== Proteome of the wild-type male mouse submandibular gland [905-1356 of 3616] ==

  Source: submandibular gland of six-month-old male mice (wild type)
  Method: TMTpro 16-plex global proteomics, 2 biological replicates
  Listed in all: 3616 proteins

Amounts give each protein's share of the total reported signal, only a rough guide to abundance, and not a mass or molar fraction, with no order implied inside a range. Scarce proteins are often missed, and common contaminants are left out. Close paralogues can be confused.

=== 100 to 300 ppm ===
  Abcd3, ATP-binding cassette sub-family D member 3
  Abcf1, ATP-binding cassette sub-family F member 1
  Abhd11, sn-1-specific diacylglycerol lipase ABHD11
  Ablim1, Actin-binding LIM protein 1
  Acad8, Isobutyryl-CoA dehydrogenase, mitochondrial
  Acad9, Complex I assembly factor ACAD9, mitochondrial
  Acbd3, Golgi resident protein GCP60
  Acin1, Apoptotic chromatin condensation inducer in the nucleus
  Acp1, Low molecular weight phosphotyrosine protein phosphatase
  Actr1a, Alpha-centractin
  Ada, Adenosine deaminase
  Add1, Alpha-adducin
  Adrm1, Proteasomal ubiquitin receptor ADRM1
  Adsl, Adenylosuccinate lyase
  Adss2, Adenylosuccinate synthetase isozyme 2
  Agrn, Agrin
  Ahcyl1, S-adenosylhomocysteine hydrolase-like protein 1
  Ahsa1, Activator of 90 kDa heat shock protein ATPase homolog 1
  Akap9, A-kinase anchor protein 9
  Aldh5a1, Succinate-semialdehyde dehydrogenase, mitochondrial
  Alg5, Dolichyl-phosphate beta-glucosyltransferase
  Ano1, Anoctamin-1
  Anp32b, Acidic leucine-rich nuclear phosphoprotein 32 family member B
  Anxa3, Annexin A3
  Aoc3, Amine oxidase [copper-containing] 3
  Ap2a1, AP-2 complex subunit alpha-1
  Ap2a2, AP-2 complex subunit alpha-2
  Ap2b1, AP-2 complex subunit beta
  Ap2m1, AP-2 complex subunit mu
  Ap3m1, AP-3 complex subunit mu-1
  Apeh, Acylamino-acid-releasing enzyme
  Api5, Apoptosis inhibitor 5
  Apmap, Adipocyte plasma membrane-associated protein
  Apoc1, Apolipoprotein C-I
  Apoh, Beta-2-glycoprotein 1
  Appl2, DCC-interacting protein 13-beta
  Arf6, ADP-ribosylation factor 6
  Arl1, ADP-ribosylation factor-like protein 1
  Arpc3, Actin-related protein 2/3 complex subunit 3
  Arpc5, Actin-related protein 2/3 complex subunit 5
  Asrgl1, Isoaspartyl peptidase/L-asparaginase
  Atad3a, ATPase family AAA domain-containing protein 3A
  Atp2a1, Sarcoplasmic/endoplasmic reticulum calcium ATPase 1
  Atp5f1e, ATP synthase F(1) complex subunit epsilon, mitochondrial
  Atp5if1, ATPase inhibitor, mitochondrial
  Atp5mf, ATP synthase F(0) complex subunit f, mitochondrial
  Atp5mj, ATP synthase F(0) complex subunit j, mitochondrial
  Atp6v0a1, V-type proton ATPase 116 kDa subunit a 1
  Atp6v0d1, V-type proton ATPase subunit d 1
  Atp6v1c1, V-type proton ATPase subunit C 1
  Atp6v1h, V-type proton ATPase subunit H
  Banf1, Barrier-to-autointegration factor
  Bdh1, D-beta-hydroxybutyrate dehydrogenase, mitochondrial
  Blmh, Bleomycin hydrolase
  Blvra, Biliverdin reductase A
  Btf3, Transcription factor BTF3
  Bub3, Mitotic checkpoint protein BUB3
  Ca1, Carbonic anhydrase 1
  Cab39l, Calcium-binding protein 39-like
  Cadps2, Calcium-dependent secretion activator 2
  Calu, Calumenin
  Capg, Macrophage-capping protein
  Capn2, Calpain-2 catalytic subunit
  Caprin1, Caprin-1
  Carhsp1, Calcium-regulated heat stable protein 1
  Cask, Peripheral plasma membrane protein CASK
  Casp6, Caspase-6
  Cav1, Caveolin-1
  Cavin2, Caveolae-associated protein 2
  Cbr4, 3-oxoacyl-[acyl-carrier-protein] reductase
  Ccar2, Cell cycle and apoptosis regulator protein 2
  Cd2ap, CD2-associated protein
  Cd82, CD82 antigen
  Cdc42bpb, Serine/threonine-protein kinase MRCK beta
  Cdk5rap3, CDK5 regulatory subunit-associated protein 3
  Cfap36, Cilia- and flagella-associated protein 36
  Cfb, Complement factor B
  Cfh, Complement factor H
  Chchd3, MICOS complex subunit Mic19
  Chd4, Chromodomain-helicase-DNA-binding protein 4
  Chmp1b1, Charged multivesicular body protein 1B1
  Chmp4b, Charged multivesicular body protein 4b
  Cisd1, CDGSH iron-sulfur domain-containing protein 1
  Cisd2, CDGSH iron-sulfur domain-containing protein 2
  Ckap5, Cytoskeleton-associated protein 5
  Clic4, Chloride intracellular channel protein 4
  Clpp, ATP-dependent Clp protease proteolytic subunit, mitochondrial
  Cltb, Clathrin light chain B
  Clu, Clusterin
  Cog3, Conserved oligomeric Golgi complex subunit 3
  Cog5, Conserved oligomeric Golgi complex subunit 5
  Col15a1, Collagen alpha-1(XV) chain
  Col4a2, Collagen alpha-2(IV) chain
  Comt, Catechol O-methyltransferase
  Copg2, Coatomer subunit gamma-2
  Cops4, COP9 signalosome complex subunit 4
  Copz1, Coatomer subunit zeta-1
  Copz2, Coatomer subunit zeta-2
  Coq9, Ubiquinone biosynthesis protein COQ9, mitochondrial
  Cox7a2, Cytochrome c oxidase subunit 7A2, mitochondrial
  Cpox, Oxygen-dependent coproporphyrinogen-III oxidase, mitochondrial
  Creld2, Protein disulfide isomerase Creld2
  Crip1, Cysteine-rich protein 1
  Ctbp1, C-terminal-binding protein 1
  Cul3, Cullin-3
  Cwh43, PGAP2-interacting protein
  Cyb5a, Cytochrome b5
  Dag1, Dystroglycan 1
  Dap, Death-associated protein 1
  Dbi, Acyl-CoA-binding protein
  Dcps, m7GpppX diphosphatase
  Dctn3, Dynactin subunit 3
  Ddx19a, ATP-dependent RNA helicase DDX19A
  Ddx46, Probable ATP-dependent RNA helicase DDX46
  Dhrs7, Dehydrogenase/reductase SDR family member 7
  Diaph1, Protein diaphanous homolog 1
  Dlg1, Disks large homolog 1
  Dmd, Dystrophin
  Dnajc1, DnaJ homolog subfamily C member 1
  Dock7, Dedicator of cytokinesis protein 7
  Dpep1, Dipeptidase 1
  Dpm1, Dolichol-phosphate mannosyltransferase subunit 1
  Drg1, Developmentally-regulated GTP-binding protein 1
  Dsc2, Desmocollin-2
  Dtnb, Dystrobrevin beta
  Dync1i2, Cytoplasmic dynein 1 intermediate chain 2
  Dync1li2, Cytoplasmic dynein 1 light intermediate chain 2
  Dynll1, Dynein light chain 1, cytoplasmic
  Ech1, Delta(3,5)-Delta(2,4)-dienoyl-CoA isomerase, mitochondrial
  Echdc1, Ethylmalonyl-CoA decarboxylase
  Echdc3, Enoyl-CoA hydratase domain-containing protein 3, mitochondrial
  Edf1, Endothelial differentiation-related factor 1
  Ehd1, EH domain-containing protein 1
  Eif2a, Eukaryotic translation initiation factor 2A
  Eif3g, Eukaryotic translation initiation factor 3 subunit G
  Eif3i, Eukaryotic translation initiation factor 3 subunit I
  Eif3m, Eukaryotic translation initiation factor 3 subunit M
  Eif4a3, Eukaryotic initiation factor 4A-III
  Eif4e, Eukaryotic translation initiation factor 4E
  Elavl1, ELAV-like protein 1
  Eml2, Echinoderm microtubule-associated protein-like 2
  Endog, Endonuclease G, mitochondrial
  Eno3, Beta-enolase
  Epb41l2, Band 4.1-like protein 2
  Erbin, Erbin
  Erh, Enhancer of rudimentary homolog
  Ero1b, ERO1-like protein beta
  Erp29, Endoplasmic reticulum resident protein 29
  F13a1, Coagulation factor XIII A chain
  Fahd2a, Oxaloacetate tautomerase Fahd2a, mitochondrial
  Fam114a1, Protein Noxp20
  Fam114a2, Protein FAM114A2
  FAM120A, Constitutive coactivator of PPAR-gamma-like protein 1
  Fam3d, Protein FAM3D
  Fermt2, Fermitin family homolog 2
  Flii, Protein flightless-1 homolog
  Flot2, Flotillin-2
  Fndc3a, Fibronectin type-III domain-containing protein 3A
  Fubp1, Far upstream element-binding protein 1
  Fus, RNA-binding protein FUS
  Gak, Cyclin-G-associated kinase
  Galk1, Galactokinase
  Galns, N-acetylgalactosamine-6-sulfatase
  Galnt3, Polypeptide N-acetylgalactosaminyltransferase 3
  Gbe1, 1,4-alpha-glucan-branching enzyme
  Gcat, 2-amino-3-ketobutyrate coenzyme A ligase, mitochondrial
  Gcc2, GRIP and coiled-coil domain-containing protein 2
  Gdi1, Rab GDP dissociation inhibitor alpha
  Gk, Glycerol kinase
  Glrx3, Glutaredoxin-3
  Gmppa, Mannose-1-phosphate guanylyltransferase regulatory subunit alpha
  Gmps, GMP synthase [glutamine-hydrolyzing]
  Gnai2, Guanine nucleotide-binding protein G(i) subunit alpha-2
  Gns, N-acetylglucosamine-6-sulfatase
  Golga2, Golgin subfamily A member 2
  Golga4, Golgin subfamily A member 4
  Golga5, Golgin subfamily A member 5
  Gps1, COP9 signalosome complex subunit 1
  Gpx3, Glutathione peroxidase 3
  Grpel1, GrpE protein homolog 1, mitochondrial
  Gsta4, Glutathione S-transferase A4
  Gstm5, Glutathione S-transferase Mu 5
  Gstt3, Glutathione S-transferase theta-3
  Gstz1, Maleylacetoacetate isomerase
  H1-5, Histone H1.5
  H2-D1, H-2 class I histocompatibility antigen, D-B alpha chain
  H2az2, Histone H2A.V
  H6pd, GDH/6PGL endoplasmic bifunctional protein
  Hagh, Hydroxyacylglutathione hydrolase, mitochondrial
  Hdhd2, Haloacid dehalogenase-like hydrolase domain-containing protein 2
  Hgs, Hepatocyte growth factor-regulated tyrosine kinase substrate
  Hip1r, Huntingtin-interacting protein 1-related protein
  Hk2, Hexokinase-2
  Hmga1, High mobility group protein HMG-I/HMG-Y
  Hmgcl, Hydroxymethylglutaryl-CoA lyase, mitochondrial
  Hmgn5, High mobility group nucleosome-binding domain-containing protein 5
  Hnrnpa0, Heterogeneous nuclear ribonucleoprotein A0
  Hnrnpa1, Heterogeneous nuclear ribonucleoprotein A1
  Hnrnpll, Heterogeneous nuclear ribonucleoprotein L-like
  Hp, Haptoglobin
  Hsd17b8, (3R)-3-hydroxyacyl-CoA dehydrogenase
  Hsph1, Heat shock protein 105 kDa
  Huwe1, E3 ubiquitin-protein ligase HUWE1
  Igf2r, Cation-independent mannose-6-phosphate receptor
  Ilf2, Interleukin enhancer-binding factor 2
  Ilf3, Interleukin enhancer-binding factor 3
  Impa1, Inositol monophosphatase 1
  Itga1, Integrin alpha-1
  Kctd12, BTB/POZ domain-containing protein KCTD12
  Khdrbs1, KH domain-containing, RNA-binding, signal transduction-associated protein 1
  Klk1b21, Kallikrein 1-related peptidase b21
  Krt19, Keratin, type I cytoskeletal 19
  Ktn1, Kinectin
  Lactb2, Endoribonuclease LACTB2
  Lama4, Laminin subunit alpha-4
  Leg1, Protein LEG1 homolog
  Lims1, LIM and senescent cell antigen-like-containing domain protein 1
  Lin7c, Protein lin-7 homolog C
  Lman2, Vesicular integral-membrane protein VIP36
  Lmod1, Leiomodin-1
  Lrrc47, Leucine-rich repeat-containing protein 47
  Lrrfip1, Leucine-rich repeat flightless-interacting protein 1
  Luc7l2, Putative RNA-binding protein Luc7-like 2
  Lxn, Latexin
  Lypla2, Acyl-protein thioesterase 2
  M6pr, Cation-dependent mannose-6-phosphate receptor
  Magt1, Dolichyl-diphosphooligosaccharide--protein glycosyltransferase subunit MAGT1
  Map2k2, Dual specificity mitogen-activated protein kinase kinase 2
  Map7, Ensconsin
  Mapk1, Mitogen-activated protein kinase 1
  Mapre1, Microtubule-associated protein RP/EB family member 1
  Mapre2, Microtubule-associated protein RP/EB family member 2
  Mapt, Microtubule-associated protein tau
  Mat2a, S-adenosylmethionine synthase isoform type-2
  Mcfd2, Multiple coagulation factor deficiency protein 2 homolog
  Mdp1, Magnesium-dependent phosphatase 1
  Me3, NADP-dependent malic enzyme, mitochondrial
  Metap2, Methionine aminopeptidase 2
  Mettl26, Methyltransferase-like 26
  Mgat4a, Alpha-1,3-mannosyl-glycoprotein 4-beta-N-acetylglucosaminyltransferase A
  Mlec, Malectin
  Mon2, Protein MON2 homolog
  Msi2, RNA-binding protein Musashi homolog 2
  Mtap, S-methyl-5'-thioadenosine phosphorylase
  Mtatp8, ATP synthase F(0) complex subunit 8
  Mtch2, Mitochondrial carrier homolog 2
  Mtdh, Protein LYRIC
  Mtx1, Metaxin-1
  Myl9, Myosin regulatory light polypeptide 9
  Nap1l1, Nucleosome assembly protein 1-like 1
  Napa, Alpha-soluble NSF attachment protein
  Napg, Gamma-soluble NSF attachment protein
  Ncald, Neurocalcin-delta
  Nckap1, Nck-associated protein 1
  Ndufa12, NADH dehydrogenase [ubiquinone] 1 alpha subcomplex subunit 12
  Ndufa13, NADH dehydrogenase [ubiquinone] 1 alpha subcomplex subunit 13
  Ndufa2, NADH dehydrogenase [ubiquinone] 1 alpha subcomplex subunit 2
  Ndufa5, NADH dehydrogenase [ubiquinone] 1 alpha subcomplex subunit 5
  Ndufa6, NADH dehydrogenase [ubiquinone] 1 alpha subcomplex subunit 6
  Ndufa7, NADH dehydrogenase [ubiquinone] 1 alpha subcomplex subunit 7
  Ndufb3, NADH dehydrogenase [ubiquinone] 1 beta subcomplex subunit 3
  Ndufb4, NADH dehydrogenase [ubiquinone] 1 beta subcomplex subunit 4
  Ndufc2, NADH dehydrogenase [ubiquinone] 1 subunit C2
  Ndufs6, NADH dehydrogenase [ubiquinone] iron-sulfur protein 6, mitochondrial
  Ndufv3, NADH dehydrogenase [ubiquinone] flavoprotein 3, mitochondrial
  Nit2, Omega-amidase NIT2
  Nln, Neurolysin, mitochondrial
  Nlrx1, NLR family member X1
  Nmt1, Glycylpeptide N-tetradecanoyltransferase 1
  Nolc1, Nucleolar and coiled-body phosphoprotein 1
  Nomo1, BOS complex subunit NOMO1
  Nop56, Nucleolar protein 56
  Nsfl1c, NSFL1 cofactor p47
  Nudc, Nuclear migration protein nudC
  Nup93, Nuclear pore complex protein Nup93
  Nutf2, Nuclear transport factor 2
  Ogn, Mimecan
  Oplah, 5-oxoprolinase
  Os9, Protein OS-9
  Pacsin2, Protein kinase C and casein kinase substrate in neurons protein 2
  Pafah1b1, Platelet-activating factor acetylhydrolase IB subunit beta
  Pafah1b3, Platelet-activating factor acetylhydrolase IB subunit alpha1
  Paics, Bifunctional phosphoribosylaminoimidazole carboxylase/phosphoribosylaminoimidazole succinocarboxamide synthetase
  Palld, Palladin
  Palmd, Palmdelphin
  Papss1, Bifunctional 3'-phosphoadenosine 5'-phosphosulfate synthase 1
  Pawr, PRKC apoptosis WT1 regulator protein
  Pcbp2, Poly(rC)-binding protein 2
  Pcnp, PEST proteolytic signal-containing nuclear protein
  Pcp4, Calmodulin regulator protein PCP4
  Pdap1, 28 kDa heat- and acid-stable phosphoprotein
  Pdcd5, Programmed cell death protein 5
  Pdcd6, Programmed cell death protein 6
  Pdlim1, PDZ and LIM domain protein 1
  Pdlim7, PDZ and LIM domain protein 7
  Pepd, Xaa-Pro dipeptidase
  Pfdn6, Prefoldin subunit 6
  Pitpna, Phosphatidylinositol transfer protein alpha isoform
  Pkp3, Plakophilin-3
  Plekha7, Pleckstrin homology domain-containing family A member 7
  Plg, Plasminogen
  Plin4, Perilipin-4
  Plpbp, Pyridoxal phosphate homeostasis protein
  Pls3, Plastin-3
  Pnp, Purine nucleoside phosphorylase
  Pof1b, Protein POF1B
  Ppa2, Inorganic pyrophosphatase 2, mitochondrial
  Ppif, Peptidyl-prolyl cis-trans isomerase F, mitochondrial
  Ppp1r12b, Protein phosphatase 1 regulatory subunit 12B
  Ppp1r1b, Protein phosphatase 1 regulatory subunit 1B
  Ppp1r7, Protein phosphatase 1 regulatory subunit 7
  Ppp2ca, Serine/threonine-protein phosphatase 2A catalytic subunit alpha isoform
  Ppt1, Palmitoyl-protein thioesterase 1
  Prkar2b, cAMP-dependent protein kinase type II-beta regulatory subunit
  Prkcd, Protein kinase C delta type
  Prmt1, Protein arginine N-methyltransferase 1
  Prph, Peripherin
  Psat1, Phosphoserine aminotransferase
  Psip1, PC4 and SFRS1-interacting protein
  Psma2, Proteasome subunit alpha type-2
  Psma5, Proteasome subunit alpha type-5
  Psmb2, Proteasome subunit beta type-2
  Psmb4, Proteasome subunit beta type-4
  Psmb6, Proteasome subunit beta type-6
  Psmb7, Proteasome subunit beta type-7
  Psmd14, 26S proteasome non-ATPase regulatory subunit 14
  Psmd4, 26S proteasome non-ATPase regulatory subunit 4
  Psmd5, 26S proteasome non-ATPase regulatory subunit 5
  Psmd6, 26S proteasome non-ATPase regulatory subunit 6
  Psme2, Proteasome activator complex subunit 2
  Ptbp3, Polypyrimidine tract-binding protein 3
  Ptgfrn, Prostaglandin F2 receptor negative regulator
  Ptpn6, Tyrosine-protein phosphatase non-receptor type 6
  Purb, Transcriptional regulator protein Pur-beta
  Pycr1, Pyrroline-5-carboxylate reductase 1, mitochondrial
  Pycr3, Pyrroline-5-carboxylate reductase 3
  Qdpr, Dihydropteridine reductase
  Rab17, Ras-related protein Rab-17
  Rab18, Ras-related protein Rab-18
  Rab27a, Ras-related protein Rab-27A
  Rab3gap2, Rab3 GTPase-activating protein non-catalytic subunit
  Rab5c, Ras-related protein Rab-5C
  Rala, Ras-related protein Ral-A
  Raly, RNA-binding protein Raly
  Ranbp2, E3 SUMO-protein ligase RanBP2
  Rbbp9, Serine hydrolase RBBP9
  Rbm14, RNA-binding protein 14
  Rcc2, Protein RCC2
  Rexo2, Oligoribonuclease, mitochondrial
  Rhog, Rho-related GTP-binding protein RhoG
  Rida, 2-iminobutanoate/2-iminopropanoate deaminase
  Rpl22, Large ribosomal subunit protein eL22
  Rpl36, Large ribosomal subunit protein eL36
  Rplp1, Large ribosomal subunit protein P1
  Rps28, Small ribosomal subunit protein eS28
  Rps6ka1, Ribosomal protein S6 kinase alpha-1
  Rras, Ras-related protein R-Ras
  RTRAF, RNA transcription, translation and transport factor protein
  Ruvbl1, RuvB-like 1
  Ruvbl2, RuvB-like 2
  S100a10, Protein S100-A10
  S100a11, Protein S100-A11
  S100a13, Protein S100-A13
  Samm50, Sorting and assembly machinery component 50 homolog
  Sap18, Histone deacetylase complex subunit SAP18
  Sar1a, Small COPII coat GTPase SAR1A
  Sarnp, SAP domain-containing ribonucleoprotein
  Sbds, Ribosome maturation protein SBDS
  Scamp1, Secretory carrier-associated membrane protein 1
  Scp2, Sterol carrier protein 2
  Scrib, Protein scribble homolog
  Scyl1, N-terminal kinase-like protein
  Sec11c, Signal peptidase complex catalytic subunit SEC11C
  Sec24a, Protein transport protein Sec24A
  Sec61b, Protein transport protein Sec61 subunit beta
  Sec62, Translocation protein SEC62
  Sec63, Translocation protein SEC63 homolog
  Sepsecs, O-phosphoseryl-tRNA(Sec) selenium transferase
  Septin6, Septin-6
  Set, Protein SET
  Sf3b1, Splicing factor 3B subunit 1
  Sfxn3, Sideroflexin-3
  Sh3bgrl, Adapter Sh3bgrl
  Skp1, S-phase kinase-associated protein 1
  Slc1a5, Neutral amino acid transporter B(0)
  Slc4a1, Band 3 anion transport protein
  Smc1a, Structural maintenance of chromosomes protein 1A
  Smc3, Structural maintenance of chromosomes protein 3
  Smtn, Smoothelin
  Sncg, Gamma-synuclein
  Snrnp70, U1 small nuclear ribonucleoprotein 70 kDa
  Snrpb, Small nuclear ribonucleoprotein-associated protein B
  Snrpd2, Small nuclear ribonucleoprotein Sm D2
  Snrpg, Small nuclear ribonucleoprotein G
  Sntb2, Beta-2-syntrophin
  Snx9, Sorting nexin-9
  Sp100, Nuclear autoantigen Sp-100
  Sptb, Spectrin beta chain, erythrocytic
  Srm, Spermidine synthase
  Srrt, Serrate RNA effector molecule homolog
  Srsf2, Serine/arginine-rich splicing factor 2
  Srsf3, Serine/arginine-rich splicing factor 3
  Srsf4, Serine/arginine-rich splicing factor 4
  Srsf5, Serine/arginine-rich splicing factor 5
  Stk39, STE20/SPS1-related proline-alanine-rich protein kinase
  Strap, Serine-threonine kinase receptor-associated protein
  Strn3, Striatin-3
  Stx3, Syntaxin-3
  Stxbp2, Syntaxin-binding protein 2
  Sub1, Activated RNA polymerase II transcriptional coactivator p15
  Synm, Synemin
  Tacc2, Transforming acidic coiled-coil-containing protein 2
  Tapbp, Tapasin
  Tbc1d4, TBC1 domain family member 4
  Tbc1d8b, TBC1 domain family member 8B
  Tcaf2, TRPM8 channel-associated factor 2
  Tcn2, Transcobalamin-2
  Tes, Testin
  Tgfbi, Transforming growth factor-beta-induced protein ig-h3
  Thbs1, Thrombospondin-1
  Timm44, Mitochondrial import inner membrane translocase subunit TIM44
  Tinagl1, Tubulointerstitial nephritis antigen-like
  Tmed3, Transmembrane emp24 domain-containing protein 3
  Tmed4, Transmembrane emp24 domain-containing protein 4
  Tmed5, Transmembrane emp24 domain-containing protein 5
  Tnks1bp1, 182 kDa tankyrase-1-binding protein
  Tnpo1, Transportin-1
  Tns3, Tensin-3
  Tomm70, Mitochondrial import receptor subunit TOM70
  Tpd52l2, Tumor protein D54
  Tpm3, Tropomyosin alpha-3 chain
  Tpp2, Tripeptidyl-peptidase 2
  Trap1, Heat shock protein 75 kDa, mitochondrial
  Tspan8, Tetraspanin-8
  Twf1, Twinfilin-1
  Txnl1, Thioredoxin-like protein 1
  U2af2, Splicing factor U2AF 65 kDa subunit
  Ubap2l, Ubiquitin-associated protein 2-like
  Ube2m, NEDD8-conjugating enzyme Ubc12
  Ubr4, E3 ubiquitin-protein ligase UBR4
  Ufm1, Ubiquitin-fold modifier 1
  Uqcrh, Cytochrome b-c1 complex subunit 6, mitochondrial
  Usp14, Ubiquitin carboxyl-terminal hydrolase 14
  Vapb, Vesicle-associated membrane protein-associated protein B
  Vps13c, Intermembrane lipid transfer protein VPS13C
  Vps4b, Vacuolar protein sorting-associated protein 4B
  Vwa8, von Willebrand factor A domain-containing protein 8
  Wars1, Tryptophan--tRNA ligase, cytoplasmic
  Xpo1, Exportin-1
  Ywhag, 14-3-3 protein gamma
  Zc3h15, Zinc finger CCCH domain-containing protein 15
  Zmpste24, CAAX prenyl protease 1 homolog